## Tmem120a, Transmembrane protein 120A in Mus musculus

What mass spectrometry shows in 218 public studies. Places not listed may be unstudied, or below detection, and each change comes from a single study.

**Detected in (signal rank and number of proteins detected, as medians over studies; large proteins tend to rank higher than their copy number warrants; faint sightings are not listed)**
- gonadal white adipocytes [#490 of 7600 (1 study)]
- gonadal adipose tissue [#560 of 6400 (1 study)]
- 3T3-L1 adipocytes [#560 of 2200 (1 study)]
- subcutaneous white adipose tissue [#1100 of 6100 (3 studies, 700 to 2100)]
- adipose tissue [#1200 of 6500 (1 study)]
- epididymal white adipose tissue [#1100 of 4800 (5 studies, 880 to 2100)]
- visceral adipose tissue [#1500 of 6300 (2 studies, 510 to 2400)]
- subcutaneous adipose tissue [#1500 of 6200 (2 studies, 510 to 2500)]
- liver-recruited macrophages [#1600 of 4600 (1 study)]
- small intestine [#1800 of 6000 (2 studies, 1700 to 1800)]
- macrophages [#1900 of 5500 (2 studies, 1400 to 2400)]
- intestinal epithelial cells [#2300 of 7300 (1 study)]
- jejunum [#2500 of 7600 (2 studies, 2100 to 2800)]
- cultured microglia [#2400 of 7000 (1 study)]
- brown adipose tissue [#2000 of 4700 (7 studies, 1400 to 3500)]
- GT1-7 cells [#1800 of 3700 (1 study)]
- intestine [#2800 of 8000 (1 study)]
- IMG microglial cells [#2800 of 7700 (2 studies, 2400 to 3200)]
- lymph node fibroblastic reticular cells [#1700 of 2800 (1 study)]
- Y1 cells [#1900 of 3400 (1 study)]
- kidney tubules [#2500 of 6100 (2 studies, 2100 to 2900)]
- Hepa 1-6 cells [#2500 of 6100 (2 studies, 2500 to 2600)]
- pancreas [#2800 of 7400 (2 studies, 2400 to 3200)]
- calvarial osteoblasts [#2300 of 4800 (1 study)]
- small intestine epithelium [#2300 of 4200 (2 studies, 2100 to 2400)]
- Neuro-2a cells [#3000 of 7200 (2 studies, 2900 to 3000)]
- primary neurons [#3400 of 9200 (1 study)]
- bEnd.3 cells [#2600 of 5300 (2 studies, 1700 to 3500)]
- bone marrow-derived macrophages [#2800 of 6200 (7 studies, 1500 to 4400)]
- MII oocytes [#2600 of 5200 (2 studies, 2500 to 2800)]
- intestinal crypts [#2400 of 4100 (1 study)]
- fibroblasts [#3400 of 7900 (1 study)]
- KP-1 cells [#2300 of 3600 (1 study)]
- mIMCD-3 cells [#2600 of 4700 (1 study)]
- osteoclasts [#2300 of 3500 (1 study)]
- BV-2 cells [#3000 of 6200 (3 studies, 3000 to 3200)]
- Hoxb8-derived macrophages [#2800 of 5100 (2 studies, 2400 to 3200)]
- kidney [#3200 of 6700 (11 studies, middle half 2500 to 4300)]
- submandibular gland [#2400 of 3900 (1 study)]
- blood myeloid cells [#3000 of 6000 (1 study)]
- late 1-cell embryo [#2800 of 5200 (2 studies, 2700 to 3000)]
- primary myoblasts [#2800 of 5000 (2 studies, 2500 to 3100)]
- primary hepatocytes [#2800 of 4900 (2 studies)]
- hepatocytes [#3300 of 7100 (2 studies, 2600 to 4100)]
- liver [#3000 of 5500 (49 studies, middle half 2300 to 3200)]
- embryonic fibroblasts [#3400 of 6700 (13 studies, middle half 2000 to 3800)]
- cortical neurons [#3500 of 6900 (3 studies, 2200 to 3900)]
- small cell lung cancer cells [#3200 of 5700 (1 study)]
- lung neutrophils [#2700 of 4200 (1 study)]
- hepatoma cells [#3900 of 8600 (1 study)]
- immortalized bone marrow-derived macrophages [#3300 of 6300 (1 study)]
- dorsal root ganglion [#3700 of 7900 (3 studies, 3100 to 4000)]
- cancer-associated fibroblasts [#3100 of 5500 (1 study)]
- sperm [#2900 of 4600 (2 studies, 2600 to 3100)]
- splenic red pulp macrophages [#3400 of 6400 (1 study)]
- pericytes [#3000 of 5000 (1 study)]
- colon [#4200 of 9400 (2 studies, 3700 to 4800)]
- ileum [#3500 of 6100 (1 study)]
- N9 microglia [#3600 of 6300 (1 study)]
- oocytes [#3100 of 4700 (2 studies, 2500 to 3800)]
- microglia [#3700 of 6400 (4 studies, 1700 to 3900)]
- sciatic nerve [#3800 of 6800 (2 studies, 3600 to 4000)]
- spinal cord macrophages [#4200 of 8400 (1 study)]
- embryonic stem cells [#3600 of 5900 (6 studies, 2500 to 4800)]
- ML-1 cells [#4000 of 7100 (1 study)]
- CD4+ T cells [#4000 of 7200 (2 studies, 3600 to 4500)]
- C2C12 cells [#4000 of 7200 (1 study)]
- round spermatids [#3800 of 6100 (2 studies, 3700 to 3900)]
- striatum [#4500 of 8800 (1 study)]
- NIH-3T3 cells [#4000 of 6800 (2 studies, 3400 to 4700)]
- colon epithelium (Mus musculus with Citrobacter rodentium) [#3900 of 6300 (1 study)]
- glomeruli [#4900 of 9700 (1 study)]
- preosteoclasts [#3700 of 5600 (1 study)]
- heart left ventricle [#3600 of 5100 (1 study)]
- CD8+ T cells [#4100 of 6800 (2 studies, 3700 to 4600)]
- E0771 cells [#3900 of 6000 (1 study)]
- hippocampus [#4300 of 7300 (3 studies, 3000 to 4600)]
- NSC-34 cells [#4000 of 6300 (1 study)]
- peritoneal macrophages [#4200 of 6800 (1 study)]
- thymus [#4500 of 7900 (2 studies, 4000 to 5000)]
- stomach [#4500 of 7700 (3 studies, 4200 to 5100)]
- retina [#4400 of 7300 (1 study)]
- lung fibroblasts [#4300 of 7100 (1 study)]
- thoracic aorta [#4600 of 7900 (1 study)]
- cortex [#4300 of 6700 (1 study)]
- tenocytes [#4100 of 6200 (1 study)]
- CGR8 cells [#4100 of 6000 (1 study)]
- LM3 cells [#4000 of 5800 (1 study)]
- podocytes [#4600 of 7400 (1 study)]
- Th2 cells [#4500 of 7100 (1 study)]
- large intestine [#4700 of 7300 (1 study)]
- brain [#4700 of 7100 (4 studies, 3400 to 5200)]
- colon epithelial cells [#4600 of 6800 (3 studies, 2100 to 5000)]
- testis [#5200 of 8500 (2 studies, 4900 to 5500)]
- pancreatic islets [#5300 of 8500 (2 studies, 4800 to 5800)]
- spinal cord stem cell cultures [#5100 of 7700 (1 study)]
- spleen [#5500 of 8200 (2 studies, 5400 to 5500)]
- hippocampal neurons [#5500 of 8000 (1 study)]
- MIN6 cells [#5700 of 8300 (1 study)]
- thalamus [#6000 of 8800 (1 study)]
- kidney glomerulus [#6100 of 8800 (1 study)]

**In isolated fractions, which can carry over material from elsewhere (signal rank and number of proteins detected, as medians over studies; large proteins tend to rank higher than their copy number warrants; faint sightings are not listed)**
- gonadal white adipocytes, culture medium [#810 of 6900 (1 study)]
- brown adipocytes, mitochondria [#720 of 3200 (1 study)]
- small intestinal epithelial cells, membranes [#1500 of 6400 (1 study)]
- bone marrow, membranes [#2300 of 8900 (1 study)]

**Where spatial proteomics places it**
- endoplasmic reticulum and golgi apparatus [E14TG2a cells]

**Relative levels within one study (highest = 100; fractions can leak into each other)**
- MII oocytes 100, late 1-cell embryo 89, blastocyst 64, late 2-cell embryo 59, down to morula 29
- cultured microglia 100, BV-2 cells 68, microglia 31
- gonadal adipose tissue 100, subcutaneous white adipose tissue 74, small intestine 21, liver 7, down to bone marrow 3
- fractions of 4T1 cells: 2800 g pellet 100, blebbisomes 98, motile vesicles 33, large extracellular vesicles 26, down to small extracellular vesicles 7

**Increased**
- Compound 27 Elovl1 inhibitor (5 days) vs vehicle [cytoplasmic fraction of bone marrow cells from INR leukemic mice co-cultured with bone marrow endothelial cells]: 1.7-fold (n=3)
- Compound 27 Elovl1 inhibitor (7 days) vs vehicle [membrane fraction of bone marrow cells from INR leukemic mice co-cultured with bone marrow endothelial cells]: 2-fold (n=3)
- CD3/CD28 activation for 24 h vs non-stimulated, empty vector [primary CD4+ T cells from mice transduced with an empty vector]: 1.8-fold (n=4)
- CD3/CD28 activation for 48 h vs non-stimulated, empty vector [primary CD4+ T cells from mice transduced with an empty vector]: 3.1-fold (n=4)
- CYLD-deficient vs wild-type, day 3 of reprogramming [mouse embryonic fibroblasts and early iPSC colonies during reprogramming with Yamanaka factors]: 1.8-fold (n=3)
- CYLD-deficient vs wild-type, day 4 of reprogramming [mouse embryonic fibroblasts and early iPSC colonies during reprogramming with Yamanaka factors]: 1.8-fold (n=3)
- Lonp1 siRNA knockdown vs non-targeting siRNA, both in Clpp knockout cells [immortalized mouse embryonic fibroblasts]: quantified only in CLPP KO + LONP1 KD (n=3)
- Ctu1 knockout vs control, both with 50 nM rapamycin [mouse EPP2 pancreatic cancer cells with doxycycline-induced Cas9]: 1.6-fold (n=5)
- Elp3 knockout vs control, both with 50 nM rapamycin [mouse EPP2 pancreatic cancer cells with doxycycline-induced Cas9]: 1.6-fold (n=5)
- differentiated enterocyte-like state (Wnt inhibition with IWP-2) vs crypt-like state (Wnt stimulation with CHIR99021) [mini-gut organoids grown from mouse Lgr5+ intestinal stem cells in Matrigel]: 4.2-fold (n=3)
- differentiated (Wnt inhibition, IWP-2) vs crypt-like (Wnt stimulation, CHIR99021) [mini-gut organoids grown in Matrigel from mouse Lgr5+ intestinal stem cells]: 4.1-fold (n=3)
- 4 weeks vs 1 week of age [kidney of C57BL/6J mice]: 1.9-fold (n=10)
- DEN-induced tumor vs nontumor tissue of DEN-treated mice [mitochondria isolated from liver of adult C3H/HeJ mice]: 2.4-fold (n=9)
- CDAHFD vs regular chow [liver of mice]: 1.5-fold (n=6)
- high-fat diet vs normal chow diet [liver of adult male C57BL/6J mice]: 1.8-fold (n=2)
- lanifibranor (30 mg/kg, 21 days) vs vehicle [liver of female Lal-/- (lysosomal acid lipase-deficient) mice]: 1.7-fold (n=4)
- hepatocyte-specific Atg7 knockout vs control [cytoplasmic fraction of livers from 3-month-old C57BL/6 mice]: 2.1-fold
- hepatocyte Atg7 knockout with p62 S351A vs control [cytoplasmic fraction of livers from 3-month-old C57BL/6 mice]: 2.4-fold
- hepatocyte Atg7 knockout with p62 T352A vs control [cytoplasmic fraction of livers from 3-month-old C57BL/6 mice]: 2.4-fold
- long-acting glucagon analogue vs vehicle, chow diet [liver of mice]: 1.9-fold (n=4)
- high-fat diet vs low-fat diet [liver of mice]: 1.5-fold (n=5)
- IgE and IL-33 vs untreated [cultured primary mouse mast cells]: 1.5-fold (n=4)
- low arginine vs normal arginine medium, both with GCN2iB [mouse MBEC4 brain microvascular endothelial cells]: 1.5-fold (n=3)
- 24 h 2D culture of primary hepatocytes vs whole liver [primary hepatocytes isolated from liver of adult male C57BL/6NTac mice and 2D-cultured vs liver of adult male C57BL/6NTac mice]: quantified only in Cultured 24 h (n=8)

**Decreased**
- Lactobacillus reuteri lysate vs untreated, day 8 of differentiation [3T3-L1 adipocytes differentiated in culture]: 2.5-fold (n=4)
- activated vs naive [primary B cells from mouse lymph nodes]: 2.2-fold (n=3)
- TLR9 ligand added vs none, in wild-type B cells stimulated with anti-IgM and anti-CD40 [splenic CD23+ B cells from mice, purified and stimulated in vitro]: 1.4-fold (n=4)
- TLR9 ligand added vs none, in Rock1 knockout B cells stimulated with anti-IgM and anti-CD40 [splenic CD23+ B cells from mice, purified and stimulated in vitro]: 1.5-fold (n=4)
- 4 weeks vs 1 week of age [brain of C57BL/6J mice]: 1.9-fold (n=9)
- day 3 vs day 0 of reprogramming, wild-type [mouse embryonic fibroblasts and early iPSC colonies during reprogramming with Yamanaka factors]: 2.8-fold (n=3)
- day 3 vs day 0 of reprogramming, CYLD-deficient [mouse embryonic fibroblasts and early iPSC colonies during reprogramming with Yamanaka factors]: 1.9-fold (n=3)
- Clpp knockout vs control, both with non-targeting siRNA [immortalized mouse embryonic fibroblasts]: quantified only in control (n=3)
- 72 h of epiblast-like cell induction vs untreated [mouse embryonic stem cells (E14TG2a) differentiated towards epiblast-like cells]: 1.6-fold (n=4)
- 8 weeks high-fat diet vs 8 weeks regular chow [epididymal visceral white adipose tissue of mice]: 2.8-fold (n=5)
- 4 weeks high-fat diet then 4 weeks chow vs 8 weeks regular chow [epididymal visceral white adipose tissue of mice]: 3-fold (n=5)
- medium from Atg7 knockout adipocytes vs medium from wild type adipocytes, both on high-fat diet [medium conditioned for 24 h by gonadal white adipose tissue adipocytes from high-fat-diet-fed mice]: 2.2-fold (n=4)
- tirapazamine-resistant subline (kept in 5 µM tirapazamine) vs parental line [mouse MH22a hepatoma cells]: 1.4-fold (n=3)

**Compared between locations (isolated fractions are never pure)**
- dorsal spinal cord vs dorsal root ganglia [Mus musculus]: 1.7-fold lower (n=6)
- villi vs crypts, both pair-fed [Mus musculus]: 4.8-fold higher (n=7)
- lobule layer 8 vs lobule layer 1 [hepatocytes sorted by CD73 and E-cadherin from mouse liver]: 1.8-fold lower (n=5)